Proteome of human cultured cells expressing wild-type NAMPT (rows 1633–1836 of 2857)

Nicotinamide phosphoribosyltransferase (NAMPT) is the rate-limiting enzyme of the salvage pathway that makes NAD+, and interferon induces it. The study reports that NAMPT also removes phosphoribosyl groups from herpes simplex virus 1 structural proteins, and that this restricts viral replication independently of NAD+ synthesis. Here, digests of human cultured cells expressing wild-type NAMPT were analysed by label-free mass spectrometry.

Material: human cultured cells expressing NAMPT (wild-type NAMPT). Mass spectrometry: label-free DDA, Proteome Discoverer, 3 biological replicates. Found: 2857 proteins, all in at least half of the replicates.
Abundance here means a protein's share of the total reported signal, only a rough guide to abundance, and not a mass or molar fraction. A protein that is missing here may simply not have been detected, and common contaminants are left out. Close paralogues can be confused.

| rank | gene name | description | abundance (ppm) | found in |
| --- | --- | --- | --- | --- |
| 1633 | EIF5 | Eukaryotic translation initiation factor 5 | 31 | 3/3 |
| 1634 | AASDHPPT | L-aminoadipate-semialdehyde dehydrogenase-phosphopantetheinyl transferase | 31 | 3/3 |
| 1635 | ECPAS | Proteasome adapter and scaffold protein ECM29 | 31 | 3/3 |
| 1636 | NPLOC4 | Nuclear protein localization protein 4 homolog | 31 | 3/3 |
| 1637 | GNPDA1 | Glucosamine-6-phosphate deaminase 1 | 31 | 3/3 |
| 1638 | AARS2 | Alanine--tRNA ligase, mitochondrial | 31 | 3/3 |
| 1639 | SART1 | U4/U6.U5 tri-snRNP-associated protein 1 | 31 | 3/3 |
| 1640 | ATP6V1C1 | V-type proton ATPase subunit C 1 | 31 | 3/3 |
| 1641 | NDUFA12 | NADH dehydrogenase [ubiquinone] 1 alpha subcomplex subunit 12 | 31 | 3/3 |
| 1642 | MRPL44 | Large ribosomal subunit protein mL44 | 31 | 3/3 |
| 1643 | BMS1 | Ribosome biogenesis protein BMS1 homolog | 31 | 3/3 |
| 1644 | RRM1 | Ribonucleoside-diphosphate reductase large subunit | 31 | 3/3 |
| 1645 | STOM | Stomatin | 30 | 3/3 |
| 1646 | ITPA | Inosine triphosphate pyrophosphatase | 30 | 3/3 |
| 1647 | GLB1 | Beta-galactosidase | 30 | 3/3 |
| 1648 | SLC25A20 | Mitochondrial carnitine/acylcarnitine carrier protein | 30 | 3/3 |
| 1649 | CLCC1 | Chloride channel CLIC-like protein 1 | 30 | 3/3 |
| 1650 | POLR1C | DNA-directed RNA polymerases I and III subunit RPAC1 | 30 | 3/3 |
| 1651 | DNAJB6 | DnaJ homolog subfamily B member 6 | 30 | 3/3 |
| 1652 | EPB41L3 | Band 4.1-like protein 3 | 30 | 3/3 |
| 1653 | DNAJC19 | Mitochondrial import inner membrane translocase subunit TIM14 | 30 | 3/3 |
| 1654 | UFD1 | Ubiquitin recognition factor in ER-associated degradation protein 1 | 30 | 3/3 |
| 1655 | PCCB | Propionyl-CoA carboxylase beta chain, mitochondrial | 30 | 2/3 |
| 1656 | DHTKD1 | 2-oxoadipate dehydrogenase complex component E1 | 30 | 3/3 |
| 1657 | ISYNA1 | Inositol-3-phosphate synthase 1 | 30 | 3/3 |
| 1658 | HDAC1 | Histone deacetylase 1 | 30 | 3/3 |
| 1659 | ZNF207 | BUB3-interacting and GLEBS motif-containing protein ZNF207 | 30 | 2/3 |
| 1660 | DNTTIP2 | Deoxynucleotidyltransferase terminal-interacting protein 2 | 30 | 3/3 |
| 1661 | RPA3 | Replication protein A 14 kDa subunit | 30 | 3/3 |
| 1662 | LAS1L | Ribosomal biogenesis protein LAS1L | 30 | 3/3 |
| 1663 | NCDN | Neurochondrin | 30 | 3/3 |
| 1664 | SLC7A5 | Large neutral amino acids transporter small subunit 1 | 30 | 3/3 |
| 1665 | PPP1CB | Serine/threonine-protein phosphatase PP1-beta catalytic subunit | 30 | 3/3 |
| 1666 | GFUS | GDP-L-fucose synthase | 30 | 3/3 |
| 1667 | NDUFS8 | NADH dehydrogenase [ubiquinone] iron-sulfur protein 8, mitochondrial | 29 | 3/3 |
| 1668 | NCAPH | Condensin complex subunit 2 | 29 | 3/3 |
| 1669 | KIF2A | Kinesin-like protein KIF2A | 29 | 3/3 |
| 1670 | NCBP2 | Nuclear cap-binding protein subunit 2 | 29 | 3/3 |
| 1671 | EXOSC4 | Exosome complex component RRP41 | 29 | 3/3 |
| 1672 | SCPEP1 | Retinoid-inducible serine carboxypeptidase | 29 | 3/3 |
| 1673 | ADRM1 | Proteasomal ubiquitin receptor ADRM1 | 29 | 3/3 |
| 1674 | AUP1 | Lipid droplet-regulating VLDL assembly factor AUP1 | 29 | 3/3 |
| 1675 | CLPTM1 | Putative lipid scramblase CLPTM1 | 29 | 3/3 |
| 1676 | ACBD3 | Golgi resident protein GCP60 | 29 | 3/3 |
| 1677 | CSK | Tyrosine-protein kinase CSK | 29 | 3/3 |
| 1678 | GCDH | Glutaryl-CoA dehydrogenase, mitochondrial | 29 | 3/3 |
| 1679 | UTP6 | U3 small nucleolar RNA-associated protein 6 homolog | 29 | 3/3 |
| 1680 | AGL | Glycogen debranching enzyme | 29 | 3/3 |
| 1681 | SPTLC1 | Serine palmitoyltransferase 1 | 29 | 3/3 |
| 1682 | BRD2 | Bromodomain-containing protein 2 | 29 | 3/3 |
| 1683 | ELMOD2 | ELMO domain-containing protein 2 | 29 | 3/3 |
| 1684 | RHEB | GTP-binding protein Rheb | 29 | 3/3 |
| 1685 | KPNA4 | Importin subunit alpha-3 | 29 | 3/3 |
| 1686 | RPL36AL | Ribosomal protein eL42-like | 29 | 2/3 |
| 1687 | RPRD1B | Regulation of nuclear pre-mRNA domain-containing protein 1B | 29 | 3/3 |
| 1688 | MRPL18 | Large ribosomal subunit protein uL18m | 29 | 3/3 |
| 1689 | SH3BGRL | Adapter SH3BGRL | 29 | 3/3 |
| 1690 | NDUFA4 | Cytochrome c oxidase subunit NDUFA4 | 28 | 2/3 |
| 1691 | CMSS1 | Protein CMSS1 | 28 | 3/3 |
| 1692 | RAB32 | Ras-related protein Rab-32 | 28 | 3/3 |
| 1693 | CPSF2 | Cleavage and polyadenylation specificity factor subunit 2 | 28 | 3/3 |
| 1694 | AP3D1 | AP-3 complex subunit delta-1 | 28 | 3/3 |
| 1695 | SAR1B | Small COPII coat GTPase SAR1B | 28 | 3/3 |
| 1696 | SUPV3L1 | ATP-dependent RNA helicase SUPV3L1, mitochondrial | 28 | 3/3 |
| 1697 | TPD52 | Tumor protein D52 | 28 | 3/3 |
| 1698 | ISG15 | Ubiquitin-like protein ISG15 | 28 | 3/3 |
| 1699 | PSMB3 | Proteasome subunit beta type-3 | 28 | 3/3 |
| 1700 | TARS2 | Threonine--tRNA ligase, mitochondrial | 28 | 3/3 |
| 1701 | RAB35 | Ras-related protein Rab-35 | 28 | 3/3 |
| 1702 | TIMM13 | Mitochondrial import inner membrane translocase subunit Tim13 | 28 | 3/3 |
| 1703 | AP2A2 | AP-2 complex subunit alpha-2 | 28 | 3/3 |
| 1704 | CPSF1 | Cleavage and polyadenylation specificity factor subunit 1 | 28 | 3/3 |
| 1705 | MRPL49 | Large ribosomal subunit protein mL49 | 27 | 3/3 |
| 1706 | GGCT | Gamma-glutamylcyclotransferase | 27 | 3/3 |
| 1707 | NUDT12 | NAD-capped RNA hydrolase NUDT12 | 27 | 3/3 |
| 1708 | MRPS9 | Small ribosomal subunit protein uS9m | 27 | 3/3 |
| 1709 | HACL1 | 2-hydroxyacyl-CoA lyase 1 | 27 | 3/3 |
| 1710 | SEC24C | Protein transport protein Sec24C | 27 | 3/3 |
| 1711 | CMTR1 | Cap-specific mRNA (nucleoside-2'-O-)-methyltransferase 1 | 27 | 3/3 |
| 1712 | CLUH | Clustered mitochondria protein homolog | 27 | 3/3 |
| 1713 | CAPZA2 | F-actin-capping protein subunit alpha-2 | 27 | 3/3 |
| 1714 | RAB5A | Ras-related protein Rab-5A | 27 | 3/3 |
| 1715 | AAAS | Aladin | 27 | 3/3 |
| 1716 | ADK | Adenosine kinase | 27 | 3/3 |
| 1717 | USP10 | Ubiquitin carboxyl-terminal hydrolase 10 | 27 | 3/3 |
| 1718 | MAP2K1 | Dual specificity mitogen-activated protein kinase kinase 1 | 27 | 3/3 |
| 1719 | FAHD1 | Oxaloacetate tautomerase FAHD1, mitochondrial | 27 | 3/3 |
| 1720 | TLE3 | Transducin-like enhancer protein 3 | 27 | 3/3 |
| 1721 | SAMHD1 | Deoxynucleoside triphosphate triphosphohydrolase SAMHD1 | 27 | 3/3 |
| 1722 | SLK | STE20-like serine/threonine-protein kinase | 27 | 3/3 |
| 1723 | TXNL4A | Thioredoxin-like protein 4A | 27 | 3/3 |
| 1724 | TEX264 | Testis-expressed protein 264 | 27 | 3/3 |
| 1725 | PRKAG1 | 5'-AMP-activated protein kinase subunit gamma-1 | 27 | 3/3 |
| 1726 | AIP | AH receptor-interacting protein | 27 | 3/3 |
| 1727 | TXNRD1 | Thioredoxin reductase 1, cytoplasmic | 27 | 3/3 |
| 1728 | TRAPPC3 | Trafficking protein particle complex subunit 3 | 26 | 3/3 |
| 1729 | MRPS25 | Small ribosomal subunit protein mS25 | 26 | 3/3 |
| 1730 | SPTLC2 | Serine palmitoyltransferase 2 | 26 | 3/3 |
| 1731 | STRBP | Spermatid perinuclear RNA-binding protein | 26 | 3/3 |
| 1732 | PAFAH1B3 | Platelet-activating factor acetylhydrolase IB subunit alpha1 | 26 | 3/3 |
| 1733 | ZC3H11A | Zinc finger CCCH domain-containing protein 11A | 26 | 3/3 |
| 1734 | NDUFA5 | NADH dehydrogenase [ubiquinone] 1 alpha subcomplex subunit 5 | 26 | 3/3 |
| 1735 | ECI2 | Enoyl-CoA delta isomerase 2 | 26 | 3/3 |
| 1736 | SDCBP | Syntenin-1 | 26 | 3/3 |
| 1737 | HEBP1 | Heme-binding protein 1 | 26 | 3/3 |
| 1738 | COPE | Coatomer subunit epsilon | 26 | 2/3 |
| 1739 | MACROD1 | ADP-ribose glycohydrolase MACROD1 | 26 | 3/3 |
| 1740 | AMPD2 | AMP deaminase 2 | 26 | 3/3 |
| 1741 | GINS1 | DNA replication complex GINS protein PSF1 | 26 | 3/3 |
| 1742 | PPP1CC | Serine/threonine-protein phosphatase PP1-gamma catalytic subunit | 26 | 3/3 |
| 1743 | NDUFB3 | NADH dehydrogenase [ubiquinone] 1 beta subcomplex subunit 3 | 26 | 3/3 |
| 1744 | ZC3H15 | Zinc finger CCCH domain-containing protein 15 | 26 | 3/3 |
| 1745 | UBE2V2 | Ubiquitin-conjugating enzyme E2 variant 2 | 26 | 3/3 |
| 1746 | BPNT1 | 3'(2'),5'-bisphosphate nucleotidase 1 | 26 | 3/3 |
| 1747 | CDK11B | Cyclin-dependent kinase 11B | 25 | 3/3 |
| 1748 | DDX39A | ATP-dependent RNA helicase DDX39A | 25 | 3/3 |
| 1749 | HDDC2 | 5'-deoxynucleotidase HDDC2 | 25 | 3/3 |
| 1750 | EDC3 | Enhancer of mRNA-decapping protein 3 | 25 | 3/3 |
| 1751 | PRRC2C | Protein PRRC2C | 25 | 3/3 |
| 1752 | SH3BGRL3 | SH3 domain-binding glutamic acid-rich-like protein 3 | 25 | 3/3 |
| 1753 | MTIF2 | Translation initiation factor IF-2, mitochondrial | 25 | 3/3 |
| 1754 | EIF4E | Eukaryotic translation initiation factor 4E | 25 | 3/3 |
| 1755 | MRPL24 | Large ribosomal subunit protein uL24m | 25 | 3/3 |
| 1756 | MICOS13 | MICOS complex subunit MIC13 | 25 | 3/3 |
| 1757 | DDX24 | ATP-dependent RNA helicase DDX24 | 25 | 3/3 |
| 1758 | METAP1 | Methionine aminopeptidase 1 | 25 | 3/3 |
| 1759 | AKAP8L | A-kinase anchor protein 8-like | 25 | 3/3 |
| 1760 | ZC3H18 | Zinc finger CCCH domain-containing protein 18 | 25 | 3/3 |
| 1761 | OSGEP | tRNA N6-adenosine threonylcarbamoyltransferase | 25 | 2/3 |
| 1762 | RCN2 | Reticulocalbin-2 | 25 | 3/3 |
| 1763 | MRPL47 | Large ribosomal subunit protein uL29m | 25 | 3/3 |
| 1764 | TBCE | Tubulin-specific chaperone E | 25 | 3/3 |
| 1765 | TRMT61A | tRNA (adenine(58)-N(1))-methyltransferase catalytic subunit TRMT61A | 25 | 3/3 |
| 1766 | REXO4 | RNA exonuclease 4 | 25 | 3/3 |
| 1767 | ZC3H14 | Zinc finger CCCH domain-containing protein 14 | 25 | 3/3 |
| 1768 | NUP43 | Nucleoporin Nup43 | 25 | 3/3 |
| 1769 | WBP2 | WW domain-binding protein 2 | 25 | 3/3 |
| 1770 | RAB8A | Ras-related protein Rab-8A | 25 | 3/3 |
| 1771 | USP48 | Ubiquitin carboxyl-terminal hydrolase 48 | 25 | 3/3 |
| 1772 | MRPS18B | Small ribosomal subunit protein mS40 | 25 | 3/3 |
| 1773 | ALG6 | Dolichyl pyrophosphate Man9GlcNAc2 alpha-1,3-glucosyltransferase | 24 | 3/3 |
| 1774 | ACADSB | Short/branched chain specific acyl-CoA dehydrogenase, mitochondrial | 24 | 3/3 |
| 1775 | PSPH | Phosphoserine phosphatase | 24 | 2/3 |
| 1776 | ALG8 | Dolichyl pyrophosphate Glc1Man9GlcNAc2 alpha-1,3-glucosyltransferase | 24 | 3/3 |
| 1777 | PLAA | Phospholipase A-2-activating protein | 24 | 3/3 |
| 1778 | YY1 | Transcriptional repressor protein YY1 | 24 | 3/3 |
| 1779 | MRPL48 | Large ribosomal subunit protein mL48 | 24 | 3/3 |
| 1780 | MRPL23 | Large ribosomal subunit protein uL23m | 24 | 3/3 |
| 1781 | MPI | Mannose-6-phosphate isomerase | 24 | 3/3 |
| 1782 | SYMPK | Symplekin | 24 | 3/3 |
| 1783 | ARL1 | ADP-ribosylation factor-like protein 1 | 24 | 3/3 |
| 1784 | ZPR1 | Zinc finger protein ZPR1 | 24 | 3/3 |
| 1785 | IMPDH1 | Inosine-5'-monophosphate dehydrogenase 1 | 24 | 3/3 |
| 1786 | BAG6 | Large proline-rich protein BAG6 | 24 | 3/3 |
| 1787 | CD47 | Leukocyte surface antigen CD47 | 24 | 2/3 |
| 1788 | YARS2 | Tyrosine--tRNA ligase, mitochondrial | 24 | 3/3 |
| 1789 | FKBP8 | Peptidyl-prolyl cis-trans isomerase FKBP8 | 24 | 3/3 |
| 1790 | DCAF13 | DDB1- and CUL4-associated factor 13 | 24 | 3/3 |
| 1791 | LIN28B | Protein lin-28 homolog B | 24 | 3/3 |
| 1792 | SMARCE1 | SWI/SNF-related matrix-associated actin-dependent regulator of chromatin subfamily E member 1 | 24 | 3/3 |
| 1793 | HMGA1 | High mobility group protein HMG-I/HMG-Y | 24 | 3/3 |
| 1794 | NLN | Neurolysin, mitochondrial | 24 | 3/3 |
| 1795 | LIMS1 | LIM and senescent cell antigen-like-containing domain protein 1 | 24 | 3/3 |
| 1796 | UCK2 | Uridine-cytidine kinase 2 | 24 | 3/3 |
| 1797 | DDX20 | Probable ATP-dependent RNA helicase DDX20 | 24 | 3/3 |
| 1798 | S100A13 | Protein S100-A13 | 24 | 3/3 |
| 1799 | MRPL2 | Large ribosomal subunit protein uL2m | 24 | 3/3 |
| 1800 | FLII | Protein flightless-1 homolog | 24 | 3/3 |
| 1801 | SF3B4 | Splicing factor 3B subunit 4 | 24 | 3/3 |
| 1802 | MEPCE | 7SK snRNA methylphosphate capping enzyme | 24 | 3/3 |
| 1803 | FDXR | NADPH:adrenodoxin oxidoreductase, mitochondrial | 24 | 2/3 |
| 1804 | IST1 | IST1 homolog | 24 | 3/3 |
| 1805 | COPS8 | COP9 signalosome complex subunit 8 | 23 | 3/3 |
| 1806 | CHMP1A | Charged multivesicular body protein 1a | 23 | 3/3 |
| 1807 | FDX1 | Adrenodoxin, mitochondrial | 23 | 2/3 |
| 1808 | NAGK | N-acetyl-D-glucosamine kinase | 23 | 3/3 |
| 1809 | GHDC | GH3 domain-containing protein | 23 | 3/3 |
| 1810 | KRR1 | KRR1 small subunit processome component homolog | 23 | 3/3 |
| 1811 | SMARCB1 | SWI/SNF-related matrix-associated actin-dependent regulator of chromatin subfamily B member 1 | 23 | 3/3 |
| 1812 | NUP58 | Nucleoporin p58/p45 | 23 | 2/3 |
| 1813 | EMC8 | ER membrane protein complex subunit 8 | 23 | 3/3 |
| 1814 | UBE2E2 | Ubiquitin-conjugating enzyme E2 E2 | 23 | 2/3 |
| 1815 | SMARCA1 | SWI/SNF-related matrix-associated actin-dependent regulator of chromatin subfamily A member 1 | 23 | 3/3 |
| 1816 | GEMIN5 | Gem-associated protein 5 | 23 | 3/3 |
| 1817 | NENF | Neudesin | 23 | 3/3 |
| 1818 | PELP1 | Proline-, glutamic acid- and leucine-rich protein 1 | 23 | 3/3 |
| 1819 | LIMA1 | LIM domain and actin-binding protein 1 | 23 | 3/3 |
| 1820 | NIT1 | Deaminated glutathione amidase | 23 | 3/3 |
| 1821 | HEATR3 | HEAT repeat-containing protein 3 | 23 | 3/3 |
| 1822 | DRAP1 | Dr1-associated corepressor | 23 | 3/3 |
| 1823 | HTRA2 | Serine protease HTRA2, mitochondrial | 23 | 3/3 |
| 1824 | UAP1 | UDP-N-acetylhexosamine pyrophosphorylase | 23 | 3/3 |
| 1825 | POLE3 | DNA polymerase epsilon subunit 3 | 23 | 2/3 |
| 1826 | NDUFB9 | NADH dehydrogenase [ubiquinone] 1 beta subcomplex subunit 9 | 23 | 3/3 |
| 1827 | APOOL | MICOS complex subunit MIC27 | 23 | 3/3 |
| 1828 | NOL10 | Nucleolar protein 10 | 23 | 3/3 |
| 1829 | IFIT3 | Interferon-induced protein with tetratricopeptide repeats 3 | 23 | 3/3 |
| 1830 | MYEF2 | Myelin expression factor 2 | 23 | 3/3 |
| 1831 | CPT1A | Carnitine O-palmitoyltransferase 1, liver isoform | 23 | 3/3 |
| 1832 | WDR5 | WD repeat-containing protein 5 | 23 | 3/3 |
| 1833 | PPP6R3 | Serine/threonine-protein phosphatase 6 regulatory subunit 3 | 22 | 3/3 |
| 1834 | PC | Pyruvate carboxylase, mitochondrial | 22 | 3/3 |
| 1835 | YLPM1 | YLP motif-containing protein 1 | 22 | 3/3 |
| 1836 | TAF15 | TATA-binding protein-associated factor 2N | 22 | 3/3 |